== Protein abundance in p53-deficient mouse embryonic fibroblasts with a temperature-sensitive TRF2 allele, control shRNA (1 to 247 of 6938) ==

These are mouse embryonic fibroblasts lacking p53 and endogenous Trf2 and rescued by a temperature-sensitive TRF2. They are cultured at 32 °C, where TRF2 works normally. The cells carry an empty shRNA vector and were grown in light SILAC medium as the control in a study of the ubiquitin-conjugating enzyme UBE2D3.

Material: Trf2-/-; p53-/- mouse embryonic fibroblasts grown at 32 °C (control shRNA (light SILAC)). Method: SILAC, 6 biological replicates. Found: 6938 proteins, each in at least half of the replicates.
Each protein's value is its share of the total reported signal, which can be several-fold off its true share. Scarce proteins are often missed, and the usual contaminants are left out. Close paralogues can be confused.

1. Actb, Actin, cytoplasmic 1 | 4%
2. Vim, Vimentin | 2.8%
3. Hsp90ab1, Heat shock protein HSP 90-beta | 1.3%
4. Myh9, Myosin-9 | 1.3%
5. Ahnak, AHNAK nucleoprotein | 1.3%
6. H2bc14, Histone H2B type 1-M | 1.2%
7. Eef1a1, Elongation factor 1-alpha 1 | 1.1%
8. Tuba1a/Tuba3a, Tubulin alpha-1A chain | 1.1%
9. Eef2, Elongation factor 2 | 1%
10. Hspa8, Heat shock cognate 71 kDa protein | 0.99%
11. Tubb4b, Tubulin beta-4B chain | 0.96%
12. H4c1, Histone H4 | 0.96%
13. Flna, Filamin-A | 0.91%
14. Plec, Plectin | 0.89%
15. Gapdh, Glyceraldehyde-3-phosphate dehydrogenase | 0.88%
16. Pkm, Pyruvate kinase PKM | 0.86%
17. Eno1, Alpha-enolase | 0.7%
18. Ppia, Peptidyl-prolyl cis-trans isomerase A | 0.61%
19. Ncl, Nucleolin | 0.6%
20. Anxa1, Annexin A1 | 0.59%
21. Anxa2, Annexin A2 | 0.58%
22. Flnb, Filamin-B | 0.5%
23. Lgals1, Galectin-1 | 0.49%
24. Hspa5, Endoplasmic reticulum chaperone BiP | 0.46%
25. Hspa9, Stress-70 protein, mitochondrial | 0.46%
26. Acta2/Actg2, Actin, aortic smooth muscle | 0.44%
27. Pgk1, Phosphoglycerate kinase 1 | 0.43%
28. H2ax, Histone H2AX | 0.42%
29. Atp5f1b, ATP synthase F(1) complex catalytic subunit beta, mitochondrial | 0.41%
30. Anxa5, Annexin A5 | 0.41%
31. Mdh2, Malate dehydrogenase, mitochondrial | 0.4%
32. Ywhaz, 14-3-3 protein zeta/delta | 0.4%
33. Cfl1, Cofilin-1 | 0.4%
34. Lmna, Prelamin-A/C | 0.38%
35. Ldha, L-lactate dehydrogenase A chain | 0.37%
36. Vcp, Transitional endoplasmic reticulum ATPase | 0.36%
37. Hspd1, 60 kDa heat shock protein, mitochondrial | 0.36%
38. Tubb5, Tubulin beta-5 chain | 0.36%
39. Cltc, Clathrin heavy chain 1 | 0.34%
40. Pdia3, Protein disulfide-isomerase A3 | 0.33%
41. Actn4, Alpha-actinin-4 | 0.33%
42. P4hb, Protein disulfide-isomerase | 0.32%
43. Slc25a4, ADP/ATP translocase 1 | 0.31%
44. Hsp90b1, Endoplasmin | 0.3%
45. Aldoa, Fructose-bisphosphate aldolase A | 0.3%
46. H1-3, Histone H1.3 | 0.29%
47. Tln1, Talin-1 | 0.29%
48. Pfn1, Profilin-1 | 0.28%
49. Nme2, Nucleoside diphosphate kinase B | 0.28%
50. Prdx1, Peroxiredoxin-1 | 0.28%
51. Sptan1, Spectrin alpha chain, non-erythrocytic 1 | 0.27%
52. Atp5f1a, ATP synthase F(1) complex subunit alpha, mitochondrial | 0.27%
53. Msn, Moesin | 0.27%
54. Eif4a1, Eukaryotic initiation factor 4A-I | 0.26%
55. Tpm1, Tropomyosin alpha-1 chain | 0.25%
56. Hnrnpa2b1, Heterogeneous nuclear ribonucleoproteins A2/B1 | 0.25%
57. Cct8, T-complex protein 1 subunit theta | 0.25%
58. Sptbn1, Spectrin beta chain, non-erythrocytic 1 | 0.25%
59. Hsp90aa1, Heat shock protein HSP 90-alpha | 0.24%
60. Uba1, Ubiquitin-like modifier-activating enzyme 1 | 0.24%
61. Cct2, T-complex protein 1 subunit beta | 0.24%
62. Ran, GTP-binding nuclear protein Ran | 0.23%
63. Npm1, Nucleophosmin | 0.23%
64. Ywhae, 14-3-3 protein epsilon | 0.23%
65. Rpl4, Large ribosomal subunit protein uL4 | 0.23%
66. Calr, Calreticulin | 0.23%
67. Hnrnpa3, Heterogeneous nuclear ribonucleoprotein A3 | 0.22%
68. Cct3, T-complex protein 1 subunit gamma | 0.22%
69. Hnrnpk, Heterogeneous nuclear ribonucleoprotein K | 0.22%
70. Phgdh, D-3-phosphoglycerate dehydrogenase | 0.22%
71. H3-3a/H3-5, Histone H3.3 | 0.22%
72. Dync1h1, Cytoplasmic dynein 1 heavy chain 1 | 0.22%
73. Myh10, Myosin-10 | 0.22%
74. Myl6, Myosin light polypeptide 6 | 0.21%
75. Pgam1, Phosphoglycerate mutase 1 | 0.21%
76. Hnrnpm, Heterogeneous nuclear ribonucleoprotein M | 0.21%
77. Vcl, Vinculin | 0.21%
78. Rps27a, Ubiquitin-ribosomal protein eS31 fusion protein | 0.21%
79. Hnrnpu, Heterogeneous nuclear ribonucleoprotein U | 0.21%
80. Rplp2, Large ribosomal subunit protein P2 | 0.21%
81. Tpi1, Triosephosphate isomerase | 0.21%
82. Mybbp1a, Myb-binding protein 1A | 0.2%
83. Rps3a, Small ribosomal subunit protein eS1 | 0.2%
84. Eif5a, Eukaryotic translation initiation factor 5A-1 | 0.2%
85. Eef1g, Elongation factor 1-gamma | 0.2%
86. Tkt, Transketolase | 0.2%
87. Rplp0, Large ribosomal subunit protein uL10 | 0.19%
88. Stip1, Stress-induced-phosphoprotein 1 | 0.19%
89. Cct4, T-complex protein 1 subunit delta | 0.19%
90. Got2, Aspartate aminotransferase, mitochondrial | 0.18%
91. Anxa3, Annexin A3 | 0.18%
92. Aars1, Alanine--tRNA ligase, cytoplasmic | 0.18%
93. Ddx5, Probable ATP-dependent RNA helicase DDX5 | 0.18%
94. Rps4x, Small ribosomal subunit protein eS4 | 0.18%
95. Gsn, Gelsolin | 0.18%
96. Aldh2, Aldehyde dehydrogenase, mitochondrial | 0.18%
97. Fasn, Fatty acid synthase | 0.18%
98. Ckap4, Cytoskeleton-associated protein 4 | 0.18%
99. Cct5, T-complex protein 1 subunit epsilon | 0.18%
100. Tpm4, Tropomyosin alpha-4 chain | 0.18%
101. Gdi2, Rab GDP dissociation inhibitor beta | 0.17%
102. Tcp1, T-complex protein 1 subunit alpha | 0.17%
103. S100a6, Protein S100-A6 | 0.17%
104. Rbm3, RNA-binding protein 3 | 0.17%
105. Hspa4, Heat shock 70 kDa protein 4 | 0.17%
106. Kpnb1, Importin subunit beta-1 | 0.16%
107. Myof, Myoferlin | 0.16%
108. Lrrc59, Leucine-rich repeat-containing protein 59 | 0.16%
109. Rps3, Small ribosomal subunit protein uS3 | 0.16%
110. Eef1d, Elongation factor 1-delta | 0.16%
111. Rpsa, Small ribosomal subunit protein uS2 | 0.16%
112. Rack1, Small ribosomal subunit protein RACK1 | 0.16%
113. Shmt2, Serine hydroxymethyltransferase, mitochondrial | 0.16%
114. Ddx21, Nucleolar RNA helicase 2 | 0.16%
115. Flnc, Filamin-C | 0.16%
116. Pa2g4, Proliferation-associated protein 2G4 | 0.15%
117. Prep, Prolyl endopeptidase | 0.15%
118. Slc25a3, Solute carrier family 25 member 3 | 0.15%
119. Tagln2, Transgelin-2 | 0.15%
120. Serpinh1, Serpin H1 | 0.15%
121. Iqgap1, Ras GTPase-activating-like protein IQGAP1 | 0.15%
122. Myl12a, Myosin, light chain 12A, regulatory, non-sarcomeric | 0.15%
123. Cct6a, T-complex protein 1 subunit zeta | 0.14%
124. Eprs1, Bifunctional glutamate/proline--tRNA ligase | 0.14%
125. Fscn1, Fascin | 0.14%
126. Pabpc1, Polyadenylate-binding protein 1 | 0.14%
127. Tpm3, Tropomyosin alpha-3 chain | 0.14%
128. Prdx2, Peroxiredoxin-2 | 0.14%
129. Rpl7, Large ribosomal subunit protein uL30 | 0.14%
130. Txn, Thioredoxin | 0.14%
131. Tmsb10, Thymosin beta-10 | 0.13%
132. Rpl13, Large ribosomal subunit protein eL13 | 0.13%
133. Ugdh, UDP-glucose 6-dehydrogenase | 0.13%
134. Rpl6, Large ribosomal subunit protein eL6 | 0.13%
135. Rpl3, Large ribosomal subunit protein uL3 | 0.13%
136. Cand1, Cullin-associated NEDD8-dissociated protein 1 | 0.13%
137. Rps2, Small ribosomal subunit protein uS5 | 0.13%
138. Rps19, Small ribosomal subunit protein eS19 | 0.13%
139. Cs, Citrate synthase, mitochondrial | 0.13%
140. Calu, Calumenin | 0.13%
141. Arhgdia, Rho GDP-dissociation inhibitor 1 | 0.13%
142. H1-5, Histone H1.5 | 0.12%
143. Rpl5, Large ribosomal subunit protein uL18 | 0.12%
144. Pcbp2, Poly(rC)-binding protein 2 | 0.12%
145. Ptbp1, Polypyrimidine tract-binding protein 1 | 0.12%
146. Rps13, Small ribosomal subunit protein uS15 | 0.12%
147. Cald1, Caldesmon 1 | 0.12%
148. Rps8, Small ribosomal subunit protein eS8 | 0.12%
149. Rpl7a, Large ribosomal subunit protein eL8 | 0.12%
150. Rps9, Small ribosomal subunit protein uS4 | 0.12%
151. Rps5, Small ribosomal subunit protein uS7 | 0.12%
152. S100a4, Protein S100-A4 | 0.12%
153. Ipo5, Importin-5 | 0.12%
154. Rps18, Small ribosomal subunit protein uS13 | 0.12%
155. Psap, Prosaposin | 0.12%
156. Cct7, T-complex protein 1 subunit eta | 0.12%
157. Rars1, Arginine--tRNA ligase, cytoplasmic | 0.12%
158. Pebp1, Phosphatidylethanolamine-binding protein 1 | 0.11%
159. Tpt1, Translationally-controlled tumor protein | 0.11%
160. Psat1, Phosphoserine aminotransferase | 0.11%
161. Hnrnpl, Heterogeneous nuclear ribonucleoprotein L | 0.11%
162. Wdr1, WD repeat-containing protein 1 | 0.11%
163. Rps16, Small ribosomal subunit protein uS9 | 0.11%
164. Snd1, Staphylococcal nuclease domain-containing protein 1 | 0.11%
165. Aco2, Aconitate hydratase, mitochondrial | 0.11%
166. Hnrnpd, Heterogeneous nuclear ribonucleoprotein D0 | 0.11%
167. Hnrnpa1, Heterogeneous nuclear ribonucleoprotein A1 | 0.11%
168. Pgd, 6-phosphogluconate dehydrogenase, decarboxylating | 0.11%
169. Ywhag, 14-3-3 protein gamma | 0.11%
170. Eif3a, Eukaryotic translation initiation factor 3 subunit A | 0.11%
171. Cad, Multifunctional protein CAD | 0.1%
172. Ppa1, Inorganic pyrophosphatase | 0.1%
173. Usp5, Ubiquitin carboxyl-terminal hydrolase 5 | 0.1%
174. Marcks, Myristoylated alanine-rich C-kinase substrate | 0.1%
175. Prdx4, Peroxiredoxin-4 | 0.1%
176. Nedd4, E3 ubiquitin-protein ligase NEDD4 | 0.1%
177. Anxa6, Annexin | 0.1%
178. Gars1, Glycine--tRNA ligase | 0.1%
179. S100a11, Protein S100-A11 | 0.1%
180. Rnh1, Ribonuclease inhibitor | 0.099%
181. Esd, S-formylglutathione hydrolase | 0.099%
182. Ppp2r1a, Serine/threonine-protein phosphatase 2A 65 kDa regulatory subunit A alpha isoform | 0.098%
183. Pcbp1, Poly(rC)-binding protein 1 | 0.098%
184. Sfpq, Splicing factor, proline- and glutamine-rich | 0.097%
185. Vars1, Valine--tRNA ligase | 0.097%
186. Rpl10a, Large ribosomal subunit protein uL1 | 0.097%
187. Rpl18, Large ribosomal subunit protein eL18 | 0.096%
188. Gstp1/Gstp2, Glutathione S-transferase P 1 | 0.095%
189. Hnrnpab, Heterogeneous nuclear ribonucleoprotein A/B | 0.094%
190. Paics, Bifunctional phosphoribosylaminoimidazole carboxylase/phosphoribosylaminoimidazole succinocarboxamide synthetase | 0.094%
191. Rrbp1, Ribosome-binding protein 1 | 0.093%
192. Cyb5r3, NADH-cytochrome b5 reductase 3 | 0.092%
193. Canx, Calnexin | 0.092%
194. Ddx3x/D1Pas1, ATP-dependent RNA helicase DDX3X | 0.092%
195. Ddb1, DNA damage-binding protein 1 | 0.092%
196. Ahcy, Adenosylhomocysteinase | 0.092%
197. Psmd2, 26S proteasome non-ATPase regulatory subunit 2 | 0.091%
198. Hsd17b10, 3-hydroxyacyl-CoA dehydrogenase type-2 | 0.091%
199. Rpl12, Large ribosomal subunit protein uL11 | 0.091%
200. Tuba1b, Tubulin alpha-1B chain | 0.09%
201. Hspe1, 10 kDa heat shock protein, mitochondrial | 0.089%
202. Prpf8, Pre-mRNA-processing-splicing factor 8 | 0.089%
203. Rpl24, Large ribosomal subunit protein eL24 | 0.089%
204. Syncrip, Heterogeneous nuclear ribonucleoprotein Q | 0.088%
205. Fabp5, Fatty acid-binding protein 5 | 0.086%
206. Serpinb6, Serpin B6 | 0.085%
207. Phb1, Prohibitin 1 | 0.085%
208. Rpl23, Large ribosomal subunit protein uL14 | 0.085%
209. Idh2, Isocitrate dehydrogenase [NADP], mitochondrial | 0.085%
210. Ptges3, Prostaglandin E synthase 3 | 0.084%
211. Rps11, Small ribosomal subunit protein uS17 | 0.084%
212. Rpl17, Large ribosomal subunit protein uL22 | 0.084%
213. Tmsb4x, Thymosin beta-4 | 0.084%
214. Slc25a5, ADP/ATP translocase 2 | 0.084%
215. Ptma, Prothymosin alpha | 0.083%
216. Actn1, Alpha-actinin-1 | 0.083%
217. Kars1, Lysine--tRNA ligase | 0.083%
218. Calm3/Calm2/Calm1, Calmodulin-3 | 0.083%
219. Dhx9, ATP-dependent RNA helicase A | 0.083%
220. Copa, Coatomer subunit alpha | 0.082%
221. Acly, ATP-citrate synthase | 0.082%
222. Pcna, Proliferating cell nuclear antigen | 0.081%
223. Clic1, Chloride intracellular channel protein 1 | 0.08%
224. Cse1l, Exportin-2 | 0.08%
225. Hnrnpf, Heterogeneous nuclear ribonucleoprotein F | 0.08%
226. Glud1, Glutamate dehydrogenase 1, mitochondrial | 0.079%
227. Dstn, Destrin | 0.079%
228. Ube2n, Ubiquitin-conjugating enzyme E2 N | 0.079%
229. Gmps, GMP synthase [glutamine-hydrolyzing] | 0.079%
230. G6pdx, Glucose-6-phosphate 1-dehydrogenase X | 0.079%
231. Sod1, Superoxide dismutase [Cu-Zn] | 0.079%
232. Snrnp200, U5 small nuclear ribonucleoprotein 200 kDa helicase | 0.078%
233. Rpl30, Large ribosomal subunit protein eL30 | 0.078%
234. Serbp1, SERPINE1 mRNA-binding protein 1 | 0.078%
235. Akr1a1, Aldo-keto reductase family 1 member A1 | 0.077%
236. Lrpprc, Leucine-rich PPR motif-containing protein, mitochondrial | 0.077%
237. Cap1, Adenylyl cyclase-associated protein 1 | 0.077%
238. Vdac1, Non-selective voltage-gated ion channel VDAC1 | 0.077%
239. Atic, Bifunctional purine biosynthesis protein ATIC | 0.076%
240. H1-4, Histone H1.4 | 0.076%
241. Eif4g1, Eukaryotic translation initiation factor 4, gamma 1 | 0.076%
242. Gpi, Glucose-6-phosphate isomerase | 0.076%
243. Fn1, Fibronectin | 0.076%
244. Prdx5, Peroxiredoxin-5, mitochondrial | 0.076%
245. Man2a1, Alpha-mannosidase 2 | 0.075%
246. Psmc2, 26S proteasome regulatory subunit 7 | 0.075%
247. Mtap, S-methyl-5'-thioadenosine phosphorylase | 0.075%

Cytoskeletal proteins dominate, led by cytoplasmic actin and vimentin, with non-muscle myosin, AHNAK, filamins and plectin close behind. Smooth-muscle actin is also prominent, as is common in cultured fibroblasts. Glycolytic enzymes, chaperones and translation elongation factors make up much of the rest of the most abundant proteins.